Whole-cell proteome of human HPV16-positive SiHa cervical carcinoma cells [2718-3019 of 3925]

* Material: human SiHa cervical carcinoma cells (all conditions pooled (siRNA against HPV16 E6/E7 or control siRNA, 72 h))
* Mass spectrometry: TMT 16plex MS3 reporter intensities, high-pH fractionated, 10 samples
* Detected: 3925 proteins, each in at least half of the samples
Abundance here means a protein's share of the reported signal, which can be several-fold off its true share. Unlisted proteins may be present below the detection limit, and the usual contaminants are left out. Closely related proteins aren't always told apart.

Rank	Gene name	Amount (ppm)
2718	SRP19	18
2719	RAB27A	18
2720	WASHC5	18
2721	COG7	18
2722	NIBAN1	18
2723	CARMIL1	18
2724	GSK3B	18
2725	BICD2	18
2726	ZNF326	18
2727	ITGA6	18
2728	CENPC	18
2729	EPM2AIP1	18
2730	DOCK5	18
2731	HERPUD1	18
2732	YES1/FYN	18
2733	CTBP1	18
2734	GABPB1/GABPB2	18
2735	CERT1	18
2736	KPNA1	18
2737	DCTD	18
2738	AAR2	18
2739	ASCC1	18
2740	CCDC71L	18
2741	INA	18
2742	SDAD1	18
2743	MNAT1	18
2744	FNDC3B	18
2745	ALDOC	18
2746	POLR3C	17
2747	COG8	17
2748	LZIC	17
2749	HSPA13	17
2750	SLC4A2	17
2751	UHRF1	17
2752	QKI	17
2753	TELO2	17
2754	SEC23B	17
2755	WDR4	17
2756	ARL3	17
2757	ARHGAP18	17
2758	THEM6	17
2759	DUS2	17
2760	TOP2A	17
2761	UBL5	17
2762	HMOX1	17
2763	NUP35	17
2764	FHL1	17
2765	RRM2B	17
2766	CWC27	17
2767	PDXP	17
2768	IKBKG	17
2769	NVL	17
2770	VAMP7	17
2771	NUP58	17
2772	IVNS1ABP	17
2773	SGPP1	17
2774	MTX2	17
2775	POLR1E	17
2776	COG5	17
2777	GTF3C3	17
2778	ERBIN	17
2779	EHBP1L1	17
2780	PVR	17
2781	HMGCL	17
2782	DR1	17
2783	NT5C3A	17
2784	KATNB1	17
2785	MTX1	17
2786	TOM1L2	17
2787	TRIR	17
2788	UNC119B	17
2789	SAAL1	17
2790	DCTN5	17
2791	FAM177A1	17
2792	GGH	17
2793	PRC1	17
2794	MPHOSPH6	17
2795	CHID1	17
2796	UBE2D3	17
2797	PSMD10	17
2798	PELO	17
2799	NCAPH2	17
2800	VCPIP1	17
2801	ATE1	17
2802	B4GALT1	17
2803	NPC1	17
2804	CD2BP2	17
2805	SMAD4	17
2806	PRKCD	17
2807	INPPL1	17
2808	PPIG	17
2809	ALDH16A1	17
2810	KLC2	17
2811	RAB21	17
2812	DUSP23	17
2813	NFS1	17
2814	CD63	17
2815	LGALSL	17
2816	GON7	17
2817	FLOT2	16
2818	LENG1	16
2819	RPL7L1	16
2820	ZNF638	16
2821	DHX8	16
2822	OXNAD1	16
2823	MED24	16
2824	NECTIN2	16
2825	CORO7	16
2826	NUB1	16
2827	TRUB1	16
2828	NOL3	16
2829	KIF3B	16
2830	PPP6R1	16
2831	SIRT1	16
2832	BRCC3	16
2833	VPS36	16
2834	CHD1	16
2835	SENP3	16
2836	UBQLN4	16
2837	PHF14	16
2838	SMPD4	16
2839	SDF4	16
2840	KRI1	16
2841	RELA	16
2842	DDX39A	16
2843	ACTR10	16
2844	UBR1	16
2845	PPHLN1	16
2846	RNF14	16
2847	RICTOR	16
2848	HMGN3	16
2849	MKRN2	16
2850	TAMM41	16
2851	GNAI1	16
2852	DUSP3	16
2853	CBX1	16
2854	MAN2B1	16
2855	TNFRSF10B	16
2856	AAAS	16
2857	CUX1	16
2858	UBE2T	16
2859	WDHD1	16
2860	BTAF1	16
2861	CASP8	16
2862	GTF3C5	16
2863	WDR55	16
2864	PIH1D1	16
2865	RPRD1A	16
2866	TMEM192	16
2867	ITPA	16
2868	PRAF2	16
2869	UBE2E1	16
2870	GNL3	16
2871	RMDN3	15
2872	FTL	15
2873	AATF	15
2874	MCAT	15
2875	RAB11FIP5	15
2876	ESS2	15
2877	PACSIN3	15
2878	ANO10	15
2879	RAB8B	15
2880	ZZEF1	15
2881	ERAL1	15
2882	NELFCD	15
2883	CPD	15
2884	RALB	15
2885	MSI2	15
2886	MAP4K5	15
2887	THBS1	15
2888	GOLGA7/GOLGA7B	15
2889	NIT1	15
2890	FMR1	15
2891	PRKD2	15
2892	AAGAB	15
2893	VPS51	15
2894	SLC25A20	15
2895	UBAP1	15
2896	RAB3D/RAB3A	15
2897	SBF1	15
2898	GPAA1	15
2899	C8orf82	15
2900	NADSYN1	15
2901	BLMH	15
2902	TRAPPC3	15
2903	GPATCH4	15
2904	PPP2R5C	15
2905	LRCH3	15
2906	EXOSC2	15
2907	ZNF451	15
2908	ANKLE2	15
2909	GNL3L	15
2910	OSBPL8	15
2911	PDCD4	15
2912	ADD2	15
2913	RLIG1	15
2914	HGH1	15
2915	NCLN	15
2916	AGL	15
2917	L2HGDH	15
2918	BCS1L	15
2919	GATC	15
2920	RPP30	15
2921	GPN1	15
2922	EBP	15
2923	DNAJB12	15
2924	LDLR	15
2925	ARHGEF16	15
2926	MICU1	15
2927	TRIAP1	15
2928	PHC2	15
2929	EXOSC8	15
2930	MYCBP2	14
2931	ARL6IP4	14
2932	ZC3H7A	14
2933	NUDCD1	14
2934	RRP15	14
2935	CHM	14
2936	NDUFB4	14
2937	PIP5K1A	14
2938	CLNS1A	14
2939	MAOB	14
2940	RGS10	14
2941	ADD3	14
2942	RFX1	14
2943	CWC22	14
2944	PTPMT1	14
2945	ATP11B	14
2946	ALKBH5	14
2947	HIP1	14
2948	PREPL	14
2949	UTP18	14
2950	PMVK	14
2951	RAB18	14
2952	NRBP1	14
2953	FHL3	14
2954	POLR2I	14
2955	SPTLC2	14
2956	DDA1	14
2957	ZC3H7B	14
2958	FASTKD5	14
2959	LBR	14
2960	IRF2BP2	14
2961	GALK1	14
2962	EREG	14
2963	SMARCB1	14
2964	DDHD1	14
2965	CHMP5	14
2966	NDUFA8	14
2967	ARFRP1	14
2968	UBE2S	14
2969	BCL10	14
2970	CLPTM1L	14
2971	LEMD2	14
2972	TLE3	14
2973	FUCA2	14
2974	SMAD2	14
2975	ILVBL	14
2976	FN3KRP	14
2977	FAM91A1	14
2978	TRIM33	14
2979	TSSC4	14
2980	MRPL21	14
2981	RHOF	14
2982	DPM3	14
2983	NDUFA9	14
2984	UBXN4	13
2985	LRP1	13
2986	ELP3	13
2987	POLE4	13
2988	TEAD4/TEAD3/TEAD1/…	13
2989	YME1L1	13
2990	STRN4	13
2991	GUK1	13
2992	RHOT2	13
2993	NFYC	13
2994	CCZ1/CCZ1B	13
2995	PHLDB2	13
2996	RBFOX2/RBFOX1	13
2997	DHTKD1	13
2998	NUSAP1	13
2999	PMM2	13
3000	NUP188	13
3001	GLTP	13
3002	TCF20	13
3003	AGTRAP	13
3004	HLTF	13
3005	DBR1	13
3006	MRPS30	13
3007	AP2S1	13
3008	TTC19	13
3009	NSUN5	13
3010	TMA16	13
3011	NSA2	13
3012	RFC2	13
3013	CHCHD4	13
3014	VPS37B	13
3015	TUBB2A/TUBB2B	13
3016	CCDC134	13
3017	HPF1	13
3018	LTV1	13
3019	PLIN2	13